# Rattus norvegicus Macrophage migration inhibitory factor (Mif)

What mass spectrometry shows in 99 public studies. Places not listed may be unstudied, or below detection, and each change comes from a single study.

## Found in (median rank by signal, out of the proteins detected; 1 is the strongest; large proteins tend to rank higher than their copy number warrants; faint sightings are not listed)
PC12 cells [no. 28 of 3600 (3 studies, 20 to 140)]
trigeminal ganglion [no. 49 of 4800 (1 study)]
primary hepatocytes [no. 34 of 2200 (1 study)]
submandibular gland [no. 53 of 4700 (1 study)]
testis [no. 71 of 3000 (4 studies, 40 to 140)]
urine [no. 60 of 1900 (1 study)]
brain [no. 81 of 2800 (7 studies, 41 to 1200)]
kidney [no. 100 of 4000 (6 studies, 36 to 580)]
thymus [no. 100 of 3800 (1 study)]
neocortex [no. 100 of 3300 (1 study)]
spleen [no. 96 of 2600 (1 study)]
cultured neuronal cells [no. 170 of 6300 (1 study)]
lung [no. 160 of 5100 (3 studies, 62 to 360)]
cerebral cortex [no. 160 of 3900 (1 study)]
RCS cells [no. 150 of 3400 (1 study)]
C6 cells [no. 88 of 1100 (2 studies, 27 to 150)]
hippocampus [no. 180 of 4200 (10 studies, middle half 120 to 560)]
liver [no. 190 of 2900 (12 studies, middle half 110 to 420)]
Sertoli cells [no. 230 of 4400 (1 study)]
retina [no. 80 of 520 (2 studies, 57 to 100)]
spinal cord [no. 280 of 5500 (4 studies, 41 to 520)]
cardiac fibroblasts [no. 200 of 2800 (1 study)]
NR8383 cells [no. 230 of 3700 (2 studies, 170 to 290)]
left ventricle [no. 290 of 5400 (1 study)]
spinal dorsal horn [no. 180 of 1700 (1 study)]
frontal cortex [no. 340 of 5800 (2 studies, 87 to 580)]
ovary [no. 220 of 2400 (1 study)]
muscle [no. 180 of 1400 (1 study)]
bone marrow mesenchymal stromal cells [no. 400 of 7300 (1 study)]
cardiomyocytes [no. 280 of 3500 (4 studies, 96 to 2700)]
oligodendrocyte precursor cells [no. 300 of 3400 (1 study)]
nucleus accumbens [no. 420 of 5900 (2 studies, 55 to 780)]
right ventricle [no. 310 of 3200 (2 studies, 260 to 360)]
atrial cardiomyocytes [no. 380 of 4400 (1 study)]
astrocytes [no. 270 of 2200 (2 studies, 81 to 460)]
left atrium [no. 430 of 5600 (1 study)]
right atrium [no. 460 of 5700 (1 study)]
heart ventricle [no. 300 of 2100 (1 study)]
spermatocytes [no. 430 of 4300 (1 study)]
cochlea [no. 300 of 2000 (1 study)]
skeletal muscle [no. 340 of 2600 (2 studies, 210 to 470)]
bronchoalveolar lavage fluid [no. 150 of 470 (1 study)]
heart [no. 510 of 4000 (11 studies, middle half 260 to 1400)]
plantaris muscle [no. 330 of 1100 (1 study)]
INS-1E cells [no. 790 of 6300 (2 studies, 610 to 960)]
prostate [no. 640 of 3900 (1 study)]
colon [no. 460 of 1800 (1 study)]
NR8383 macrophages [no. 410 of 1300 (1 study)]
spermatids [no. 850 of 4200 (1 study)]
cortical neurons [no. 760 of 3300 (2 studies, 170 to 1300)]
heart left ventricle [no. 770 of 3100 (4 studies, 260 to 1500)]
medial amygdala [no. 1100 of 4500 (1 study)]
ependymal cells [no. 580 of 1100 (1 study)]
medial prefrontal cortex [no. 1200 of 4500 (1 study)]
kidney tubules [no. 1500 of 5900 (1 study)]
glomerulus [no. 2000 of 6200 (1 study)]
visual cortex [no. 1100 of 1900 (1 study)]
INS-1 832/13 cells [no. 1500 of 3200 (1 study)]
cardiomyocyte-neuron co-culture [no. 1500 of 2500 (1 study)]
INS-1 cells [no. 2700 of 5000 (1 study)]
neurointermediate lobe of pituitary [no. 4400 of 7400 (2 studies, 4200 to 4700)]

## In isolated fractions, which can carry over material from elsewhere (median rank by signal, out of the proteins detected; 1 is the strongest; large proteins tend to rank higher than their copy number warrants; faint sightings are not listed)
cultured neuronal cells, culture medium [no. 50 of 2900 (1 study)]
primary hepatocytes, culture medium [no. 56 of 720 (1 study)]
PC12 cells, culture medium [no. 92 of 1900 (1 study)]
NR8383 macrophages, culture medium [no. 110 of 540 (1 study)]
NR8383 cells, culture medium [no. 140 of 780 (1 study)]
striatum, membranes [no. 310 of 2400 (1 study)]
juxtamedullary renal cortex, depleted of abundant proteins [no. 270 of 1500 (1 study)]
outer renal cortex, depleted of abundant proteins [no. 300 of 1500 (1 study)]
frontal cortex, synaptosomes [no. 920 of 6700 (1 study)]
INS-1E cells, cytoplasm [no. 960 of 6800 (1 study)]
brain, synaptic vesicles [no. 900 of 3200 (1 study)]
liver, microsomes [no. 1200 of 5400 (1 study)]

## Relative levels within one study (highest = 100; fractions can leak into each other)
left ventricle 100, right ventricle 78, left atrium 48, right atrium 38
brain 100, liver 99, kidney 81, testis 58, down to lung 24
kidney 100, testis 53, lung 23, skeletal muscle 17
fractions of INS-1E cells: whole 100, cytoplasm 80, membranes 8, nucleus 2

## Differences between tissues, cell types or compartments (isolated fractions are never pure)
C6 glioma cells vs astrocytes, in Rattus norvegicus: 3.6-fold higher (n=11)
cardiac fibroblasts vs cardiomyocytes, in Rattus norvegicus: 2.4-fold lower (n=3)
membrane fraction vs total lysate, in Rattus norvegicus INS-1E cells: 15-fold lower (n=3)
nucleus vs total lysate, in Rattus norvegicus INS-1E cells: 49-fold lower (n=3)
kidney vs lung, in Rattus norvegicus: 3.6-fold higher (n=8, technical repeats)
tubules vs glomeruli, after ex vivo perifusion, in Rattus norvegicus: 2-fold higher (n=3)
left atrium vs left ventricle, in heart tissue of rats: 2.1-fold lower (n=3)
lung vs kidney, in Rattus norvegicus: 4.4-fold lower (n=4)
skeletal muscle vs liver, both fresh frozen, in Rattus norvegicus: 1.8-fold lower (n=4)
right atrium vs right ventricle, in heart tissue of rats: 1.7-fold lower (n=3)
leg muscle vs kidney, in Rattus norvegicus: 5.3-fold lower (n=4)
testis vs kidney, in Rattus norvegicus: 1.8-fold lower (n=4)